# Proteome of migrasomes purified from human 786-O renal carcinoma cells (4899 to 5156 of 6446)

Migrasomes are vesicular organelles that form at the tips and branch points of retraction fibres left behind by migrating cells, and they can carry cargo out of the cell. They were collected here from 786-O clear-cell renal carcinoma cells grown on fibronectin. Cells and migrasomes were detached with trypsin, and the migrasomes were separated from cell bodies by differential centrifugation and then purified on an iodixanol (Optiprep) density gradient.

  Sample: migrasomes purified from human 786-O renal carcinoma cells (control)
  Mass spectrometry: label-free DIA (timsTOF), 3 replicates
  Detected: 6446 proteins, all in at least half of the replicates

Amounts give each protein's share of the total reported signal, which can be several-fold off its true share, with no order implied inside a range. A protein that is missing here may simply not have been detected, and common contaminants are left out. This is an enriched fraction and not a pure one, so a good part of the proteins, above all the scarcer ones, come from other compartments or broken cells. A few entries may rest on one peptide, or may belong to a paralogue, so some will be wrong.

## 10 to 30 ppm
  ABCC5 – ATP-binding cassette sub-family C member 5 — known location: basolateral cell membrane and Golgi
  ABHD14B – Putative protein-lysine deacylase ABHD14B — known location: cytoplasm and nucleus
  ACBD5 – Acyl-CoA-binding domain-containing protein 5 — known location: peroxisome
  AFM – Afamin — known location: secreted
  AJUBA – LIM domain-containing protein ajuba — known location: cytoplasm and cytoskeleton
  AKAP17A – A-kinase anchor protein 17A — known location: nucleus
  ALG11 – GDP-Man:Man(3)GlcNAc(2)-PP-Dol alpha-1,2-mannosyltransferase — known location: endoplasmic reticulum
  ALKBH5 – RNA demethylase ALKBH5 — known location: nucleus
  AMMECR1 – Nuclear protein AMMECR1 — known location: nucleus
  ANKRD26 – Ankyrin repeat domain-containing protein 26
  ANKZF1 – tRNA endonuclease ANKZF1 — known location: cytoplasm
  ARFGAP3 – ADP-ribosylation factor GTPase-activating protein 3 — known location: cytoplasm and Golgi
  ARHGAP10 – Rho GTPase-activating protein 10 — known location: cytoplasm and perinuclear region
  ARHGAP22 – Rho GTPase-activating protein 22 — known location: cytoplasm and nucleus
  ARHGAP23 – Rho GTPase-activating protein 23
  ARHGEF10 – Rho guanine nucleotide exchange factor 10
  ARHGEF5 – Rho guanine nucleotide exchange factor 5 — known location: cytoplasm and nucleus
  ARL13B – ADP-ribosylation factor-like protein 13B — known location: cell projection and cilium membrane
  ARRB1 – Beta-arrestin-1 — known location: cytoplasm and nucleus
  ASDURF – ASNSD1 upstream open reading frame protein — known location: cytoplasm
  ASF1A – Histone chaperone ASF1A — known location: nucleus and chromosome
  ASPHD1 – Aspartate beta-hydroxylase domain-containing protein 1 — known location: membrane
  ATG4C – Cysteine protease ATG4C — known location: cytoplasm
  ATP6V0D2 – V-type proton ATPase subunit d 2
  ATRX – Transcriptional regulator ATRX — known location: nucleus and chromosome
  B4GALT3 – Beta-1,4-galactosyltransferase 3 — known location: Golgi
  BLOC1S2 – Biogenesis of lysosome-related organelles complex 1 subunit 2 — known location: cytoplasm and cytoskeleton
  BMP2K – BMP-2-inducible protein kinase — known location: nucleus
  BNIP3 – BCL2/adenovirus E1B 19 kDa protein-interacting protein 3 — known location: mitochondrion
  BRAP – BRCA1-associated protein — known location: cytoplasm
  C12orf57 – Protein C10 — known location: cytoplasm
  C8orf82 – UPF0598 protein C8orf82
  CA13 – Carbonic anhydrase 13
  CASP4 – Caspase-4 — known location: cytoplasm and cytosol
  CBX1 – Chromobox protein homolog 1 — known location: nucleus
  CCDC126 – Coiled-coil domain-containing protein 126 — known location: secreted
  CCDC80 – Coiled-coil domain-containing protein 80 — known location: secreted and extracellular space
  CCNDBP1 – Cyclin-D1-binding protein 1 — known location: cytoplasm and nucleus
  CDC42EP2 – Cdc42 effector protein 2 — known location: endomembrane system and cytoplasm
  CDC42SE1 – CDC42 small effector protein 1 — known location: cytoplasm and cytoskeleton
  CDK17 – Cyclin-dependent kinase 17
  CEP89 – Centrosomal protein of 89 kDa — known location: cytoplasm and cytosol
  CHD1L – Chromodomain-helicase-DNA-binding protein 1-like — known location: nucleus and chromosome
  CHST15 – Carbohydrate sulfotransferase 15 — known location: Golgi
  CHST2 – Carbohydrate sulfotransferase 2 — known location: Golgi
  CHSY3 – Chondroitin sulfate synthase 3 — known location: Golgi
  CIB1 – Calcium and integrin-binding protein 1 — known location: membrane and cell membrane
  CIBAR1 – CBY1-interacting BAR domain-containing protein 1 — known location: cytoplasm and cytoskeleton
  CMC4 – Cx9C motif-containing protein 4 — known location: mitochondrion
  CMIP – C-Maf-inducing protein — known location: nucleus and cytoplasm
  CNOT10 – CCR4-NOT transcription complex subunit 10 — known location: cytoplasm and nucleus
  CNRIP1 – CB1 cannabinoid receptor-interacting protein 1
  COA8 – Cytochrome c oxidase assembly factor 8 — known location: mitochondrion
  COL12A1 – Collagen alpha-1(XII) chain — known location: secreted and extracellular space
  COL1A2 – Collagen alpha-2(I) chain — known location: secreted and extracellular space
  COQ10B – Coenzyme Q-binding protein COQ10 homolog B, mitochondrial — known location: mitochondrion
  COX7A2L – Cytochrome c oxidase subunit 7A2-like, mitochondrial — known location: mitochondrion
  CPSF3 – Cleavage and polyadenylation specificity factor subunit 3 — known location: nucleus
  CRLF3 – Cytokine receptor-like factor 3 — known location: cytoplasm
  CYLD – Ubiquitin carboxyl-terminal hydrolase CYLD — known location: cytoplasm and perinuclear region
  DCAF13 – DDB1- and CUL4-associated factor 13 — known location: nucleus and nucleolus
  DCDC2 – Doublecortin domain-containing protein 2 — known location: cell projection and cilium
  DCP1A – mRNA-decapping enzyme 1A — known location: cytoplasm and p-body
  DDRGK1 – DDRGK domain-containing protein 1 — known location: endoplasmic reticulum
  DDX19B – ATP-dependent RNA helicase DDX19B — known location: cytoplasm and nucleus
  DENND2A – DENN domain-containing protein 2A — known location: cytoplasm and cytoskeleton
  DENND5B – DENN domain-containing protein 5B — known location: membrane
  DMD – Dystrophin — known location: cell membrane and sarcolemma
  EFL1 – Elongation factor-like GTPase 1
  EI24 – Etoposide-induced protein 2.4 homolog — known location: nucleus and cytoplasm
  ENC1 – Ectoderm-neural cortex protein 1 — known location: nucleus and cytoplasm
  ENDOD1 – Endonuclease domain-containing 1 protein — known location: secreted
  EPB41L4A – Band 4.1-like protein 4A — known location: cytoplasm and cytoskeleton
  ERCC2 – General transcription and DNA repair factor IIH helicase subunit XPD — known location: nucleus and cytoplasm
  EVA1B – Protein eva-1 homolog B — known location: membrane
  EXOSC4 – Exosome complex component RRP41 — known location: cytoplasm and nucleus
  FAM3A – Protein FAM3A — known location: secreted
  FER – Tyrosine-protein kinase Fer — known location: cytoplasm and cytoskeleton
  FRRS1 – Ferric-chelate reductase 1 — known location: membrane
  GATD1 – Glutamine amidotransferase-like class 1 domain-containing protein 1 — known location: secreted and early endosome
  GINS2 – DNA replication complex GINS protein PSF2 — known location: nucleus and chromosome
  GINS3 – DNA replication complex GINS protein PSF3 — known location: nucleus and chromosome
  GPD1L – Glycerol-3-phosphate dehydrogenase 1-like protein — known location: cytoplasm
  GPRC5A – Retinoic acid-induced protein 3 — known location: cell membrane and cytoplasmic vesicle membrane
  GSKIP – GSK3B-interacting protein — known location: cytoplasm and nucleus
  GTF2A2 – Transcription initiation factor IIA subunit 2 — known location: nucleus
  GTF2H2 – General transcription factor IIH subunit 2 — known location: nucleus
  HAUS1 – HAUS augmin-like complex subunit 1 — known location: cytoplasm and cytoskeleton
  HEATR5A – HEAT repeat-containing protein 5A
  HLCS – Biotin--protein ligase — known location: cytoplasm and mitochondrion
  HNRNPLL – Heterogeneous nuclear ribonucleoprotein L-like
  HPS3 – BLOC-2 complex member HPS3 — known location: cytoplasm and cytosol
  HSPB8 – Heat shock protein beta-8 — known location: cytoplasm and nucleus
  IFT27 – Intraflagellar transport protein 27 homolog — known location: cell projection and cilium
  IGFBP2 – Insulin-like growth factor-binding protein 2 — known location: secreted
  IL7R – Interleukin-7 receptor subunit alpha — known location: cell membrane and secreted
  INTS1 – Integrator complex subunit 1 — known location: nucleus
  ITPRIPL2 – Inositol 1,4,5-trisphosphate receptor-interacting protein-like 2 — known location: membrane
  KDELR2 – ER lumen protein-retaining receptor 2 — known location: endoplasmic reticulum and Golgi
  KIF18A – Kinesin-like protein KIF18A — known location: cell projection and ruffle
  KIFAP3 – Kinesin-associated protein 3
  KYAT1 – Kynurenine--oxoglutarate transaminase 1 — known location: cytoplasm and cytosol
  LAMTOR2 – Ragulator complex protein LAMTOR2 — known location: late endosome membrane and lysosome
  LARP6 – La-related protein 6 — known location: cytoplasm and nucleus
  LGALS3 – Galectin-3 — known location: cytoplasm and nucleus
  LIMCH1 – LIM and calponin homology domains-containing protein 1 — known location: cytoplasm and cytoskeleton
  LIMD1 – LIM domain-containing protein 1 — known location: cytoplasm and nucleus
  LIMK1 – LIM domain kinase 1 — known location: cytoplasm and nucleus
  LRP4 – Low-density lipoprotein receptor-related protein 4 — known location: cell membrane
  LSG1 – Large subunit GTPase 1 homolog — known location: cytoplasm and endoplasmic reticulum
  LSM14B – Protein LSM14 homolog B — known location: cytoplasm and cytoplasmic ribonucleoprotein granule
  LTBP4 – Latent-transforming growth factor beta-binding protein 4 — known location: secreted and extracellular space
  LUC7L – Putative RNA-binding protein Luc7-like 1
  LYRM7 – Complex III assembly factor LYRM7 — known location: mitochondrion
  LZTR1 – Leucine-zipper-like transcriptional regulator 1 — known location: endomembrane system and recycling endosome
  MADD – MAP kinase-activating death domain protein — known location: cell membrane and cytoplasm
  MAN2A2 – Alpha-mannosidase 2x — known location: Golgi
  MAP3K21 – Mitogen-activated protein kinase kinase kinase 21
  MAP7D1 – MAP7 domain-containing protein 1 — known location: cytoplasm and cytoskeleton
  MAST2/MAST1 – Microtubule-associated serine/threonine-protein kinase 2 — known location: cytoplasm and cytoskeleton
  MBTPS1 – Membrane-bound transcription factor site-1 protease — known location: endoplasmic reticulum and Golgi
  MED15 – Mediator of RNA polymerase II transcription subunit 15 — known location: cytoplasm and nucleus
  METTL8 – tRNA N(3)-cytidine methyltransferase METTL8, mitochondrial — known location: mitochondrion
  MGST3 – Glutathione S-transferase 3, mitochondrial — known location: mitochondrion
  MICOS13 – MICOS complex subunit MIC13 — known location: mitochondrion
  MINDY1 – Ubiquitin carboxyl-terminal hydrolase MINDY-1
  MLYCD – Malonyl-CoA decarboxylase, mitochondrial — known location: cytoplasm and mitochondrion
  MSRB2 – Methionine-R-sulfoxide reductase B2, mitochondrial — known location: mitochondrion
  MSTO1 – Protein misato homolog 1 — known location: mitochondrion and cytoplasm
  MTRF1L – Peptide chain release factor 1-like, mitochondrial — known location: mitochondrion
  MVD – Diphosphomevalonate decarboxylase — known location: cytoplasm
  MYCBP2 – E3 ubiquitin-protein ligase MYCBP2 — known location: nucleus and cell projection
  MYRF – Myelin regulatory factor — known location: endoplasmic reticulum and nucleus
  NAF1 – H/ACA ribonucleoprotein complex non-core subunit NAF1 — known location: cytoplasm and nucleus
  NCBP2 – Nuclear cap-binding protein subunit 2 — known location: nucleus and cytoplasm
  NCK2 – Cytoplasmic protein NCK2 — known location: cytoplasm and endoplasmic reticulum
  NCKAP5L – Nck-associated protein 5-like — known location: cytoplasm and cytoskeleton
  NELFA – Negative elongation factor A — known location: nucleus
  NFIA – Nuclear factor 1 A-type — known location: nucleus
  NISCH – Nischarin — known location: cell membrane and cytoplasm
  NIT1 – Deaminated glutathione amidase — known location: mitochondrion and cytoplasm
  NOM1 – Nucleolar MIF4G domain-containing protein 1 — known location: nucleus and nucleolus
  NOP14 – Nucleolar protein 14 — known location: nucleus and nucleolus
  NOSIP – Nitric oxide synthase-interacting protein — known location: cytoplasm and nucleus
  NPHP4 – Nephrocystin-4 — known location: cytoplasm and cytoskeleton
  NSA2 – Ribosome biogenesis protein NSA2 homolog — known location: nucleus and nucleolus
  NUB1 – NEDD8 ultimate buster 1 — known location: nucleus
  NUMA1 – Nuclear mitotic apparatus protein 1 — known location: nucleus and nucleoplasm
  NUP43 – Nucleoporin Nup43 — known location: chromosome and centromere
  ODF2 – Outer dense fiber protein 2 — known location: cytoplasm and cytoskeleton
  OGFOD2 – 2-oxoglutarate and iron-dependent oxygenase domain-containing protein 2
  ORC3 – Origin recognition complex subunit 3 — known location: nucleus and chromosome
  PAPOLA – Poly(A) polymerase alpha — known location: cytoplasm and nucleus
  PARG – Poly(ADP-ribose) glycohydrolase — known location: nucleus and cytoplasm
  PARN – Poly(A)-specific ribonuclease PARN — known location: nucleus and cytoplasm
  PARP10 – Protein mono-ADP-ribosyltransferase PARP10 — known location: nucleus and nucleolus
  PCNX1 – Pecanex-like protein 1 — known location: membrane
  PDCL3 – Phosducin-like protein 3 — known location: cytoplasm and perinuclear region
  PDS5B – Sister chromatid cohesion protein PDS5 homolog B — known location: nucleus
  PEBP1 – Phosphatidylethanolamine-binding protein 1 — known location: cytoplasm
  PFKFB2 – 6-phosphofructo-2-kinase/fructose-2,6-bisphosphatase 2
  PHF6 – PHD finger protein 6 — known location: nucleus and nucleolus
  PHKB – Phosphorylase b kinase regulatory subunit beta — known location: cell membrane
  PIGA – Phosphatidylinositol N-acetylglucosaminyltransferase subunit A — known location: endoplasmic reticulum
  PIP5K1C – Phosphatidylinositol 4-phosphate 5-kinase type-1 gamma — known location: cell membrane and endomembrane system
  PLXNA2 – Plexin-A2 — known location: cell membrane
  PLXND1 – Plexin-D1 — known location: cell membrane and cell projection
  PNO1 – RNA-binding protein PNO1 — known location: nucleus and nucleolus
  POLA2 – DNA polymerase alpha subunit B — known location: nucleus
  POLD3 – DNA polymerase delta subunit 3 — known location: cytoplasm and nucleus
  POLDIP3 – Polymerase delta-interacting protein 3 — known location: nucleus and cytoplasm
  POMGNT2 – Protein O-linked-mannose beta-1,4-N-acetylglucosaminyltransferase 2 — known location: endoplasmic reticulum
  PPTC7 – Protein phosphatase PTC7 homolog — known location: mitochondrion
  PRKD1 – Serine/threonine-protein kinase D1 — known location: cytoplasm and cell membrane
  PRKD3 – Serine/threonine-protein kinase D3 — known location: cytoplasm and membrane
  PRMT7 – Protein arginine N-methyltransferase 7 — known location: cytoplasm and cytosol
  PRXL2C – Peroxiredoxin-like 2C
  PSMA4 – Proteasome subunit alpha type-4 — known location: cytoplasm and nucleus
  PTAR1 – Protein prenyltransferase alpha subunit repeat-containing protein 1
  PTX3 – Pentraxin-related protein PTX3 — known location: secreted
  PXMP2 – Peroxisomal membrane protein 2 — known location: peroxisome
  RAD23A – UV excision repair protein RAD23 homolog A — known location: nucleus
  REL – Proto-oncogene c-Rel — known location: nucleus
  RELN – Reelin — known location: secreted and extracellular space
  RGS18 – Regulator of G-protein signaling 18 — known location: cytoplasm
  RIOK3 – Serine/threonine-protein kinase RIO3 — known location: cytoplasm
  RMND5A – E3 ubiquitin-protein transferase RMND5A — known location: nucleus and nucleoplasm
  RNASEL – 2-5A-dependent ribonuclease — known location: cytoplasm and mitochondrion
  RNF20 – E3 ubiquitin-protein ligase BRE1A — known location: nucleus
  RPAP1 – RNA polymerase II-associated protein 1 — known location: nucleus
  RSAD1 – Radical S-adenosyl methionine domain-containing protein 1, mitochondrial — known location: mitochondrion
  RYK – Tyrosine-protein kinase RYK — known location: membrane and nucleus
  SAP30BP – SAP30-binding protein — known location: nucleus
  SASS6 – Spindle assembly abnormal protein 6 homolog — known location: cytoplasm and cytoskeleton
  SDE2 – Splicing regulator SDE2 — known location: nucleus and cytoplasm
  SDHAF4 – Succinate dehydrogenase assembly factor 4, mitochondrial — known location: mitochondrion
  SERPINB8 – Serpin B8 — known location: cytoplasm
  SERPINE2 – Glia-derived nexin — known location: secreted and extracellular space
  SETD9 – SET domain-containing protein 9
  SF3A1 – Splicing factor 3A subunit 1 — known location: nucleus
  SGK2 – Serine/threonine-protein kinase Sgk2 — known location: cytoplasm and nucleus
  SGK3 – Serine/threonine-protein kinase Sgk3 — known location: cytoplasmic vesicle and early endosome
  SIPA1 – Signal-induced proliferation-associated protein 1 — known location: nucleus and cytoplasm
  SLC35G2 – Solute carrier family 35 member G2 — known location: cell membrane and cytoplasmic vesicle
  SMAD2 – Mothers against decapentaplegic homolog 2 — known location: cytoplasm and nucleus
  SMCHD1 – Structural maintenance of chromosomes flexible hinge domain-containing protein 1 — known location: chromosome
  SMYD2 – N-lysine methyltransferase SMYD2 — known location: cytoplasm and cytosol
  SNRK – SNF-related serine/threonine-protein kinase — known location: nucleus
  SNU13 – NHP2-like protein 1 — known location: nucleus and nucleolus
  SNW1 – SNW domain-containing protein 1 — known location: nucleus
  SPTBN2 – Spectrin beta chain, non-erythrocytic 2 — known location: cytoplasm and cytoskeleton
  SRA1 – Steroid receptor RNA activator 1 — known location: nucleus and cytoplasm
  SS18 – Protein SSXT — known location: nucleus
  STAMBPL1 – AMSH-like protease
  STARD7 – StAR-related lipid transfer protein 7, mitochondrial — known location: mitochondrion
  STAT5B – Signal transducer and activator of transcription 5B — known location: cytoplasm and nucleus
  STON1 – Stonin-1 — known location: cytoplasm and membrane
  STRIP2 – Striatin-interacting protein 2 — known location: cytoplasm
  SYMPK – Symplekin — known location: cytoplasm and cytoskeleton
  SYNE2 – Nesprin-2 — known location: nucleus and sarcoplasmic reticulum membrane
  TAF7 – Transcription initiation factor TFIID subunit 7 — known location: nucleus
  TAGLN3 – Transgelin-3
  TANC1 – Protein TANC1 — known location: postsynaptic density
  TARS2 – Threonine--tRNA ligase, mitochondrial — known location: mitochondrion
  TBC1D12 – TBC1 domain family member 12 — known location: endosome
  TBC1D23 – TBC1 domain family member 23 — known location: Golgi and cytoplasmic vesicle
  TBC1D4 – TBC1 domain family member 4 — known location: cytoplasm
  TBPL1 – TATA box-binding protein-like 1 — known location: cytoplasm and nucleus
  TDRD7 – Tudor domain-containing protein 7 — known location: cytoplasm
  TEAD1 – Transcriptional enhancer factor TEF-1 — known location: nucleus
  TIGAR – Fructose-2,6-bisphosphatase TIGAR — known location: cytoplasm and nucleus
  TIMP1 – Metalloproteinase inhibitor 1 — known location: secreted
  TKFC – Triokinase/FMN cyclase
  TM9SF1 – Transmembrane 9 superfamily member 1 — known location: lysosome and cytoplasmic vesicle
  TMCO3 – Transmembrane and coiled-coil domain-containing protein 3 — known location: membrane
  TMEM127 – Transmembrane protein 127 — known location: cell membrane and cytoplasm
  TMEM237 – Transmembrane protein 237 — known location: membrane and cell projection
  TMEM62 – Transmembrane protein 62 — known location: membrane
  TMLHE – Trimethyllysine dioxygenase, mitochondrial — known location: mitochondrion
  TOMM20 – Mitochondrial import receptor subunit TOM20 homolog — known location: mitochondrion
  TONSL – Tonsoku-like protein — known location: nucleus and chromosome
  TRAM2 – Translocating chain-associated membrane protein 2 — known location: membrane
  TRAPPC9 – Trafficking protein particle complex subunit 9 — known location: Golgi and endoplasmic reticulum
  TRIM14 – Tripartite motif-containing protein 14 — known location: mitochondrion and cytoplasmic vesicle
  TRIM21 – E3 ubiquitin-protein ligase TRIM21 — known location: cytoplasm and cytoplasmic vesicle
  TRIT1 – tRNA dimethylallyltransferase — known location: mitochondrion and cytoplasm
  TXLNG – Gamma-taxilin — known location: nucleus and cytoplasm
  TYW3 – tRNA wybutosine-synthesizing protein 3 homolog
  UBE2Q1 – Ubiquitin-conjugating enzyme E2 Q1 — known location: nucleus and cell projection
  UBP1 – Upstream-binding protein 1 — known location: nucleus
  URGCP – Up-regulator of cell proliferation — known location: cytoplasm and nucleus
  VAMP5 – Vesicle-associated membrane protein 5 — known location: cell membrane and endomembrane system
  VPS51 – Vacuolar protein sorting-associated protein 51 homolog — known location: Golgi and recycling endosome
  WBP11 – WW domain-binding protein 11 — known location: nucleus and cytoplasm
  XYLT2 – Xylosyltransferase 2 — known location: Golgi and secreted
  ZC3H14 – Zinc finger CCCH domain-containing protein 14 — known location: nucleus and cytoplasm
  ZNF346 – Zinc finger protein 346 — known location: nucleus and nucleolus
  ZYG11B – Protein zyg-11 homolog B — known location: cytoplasm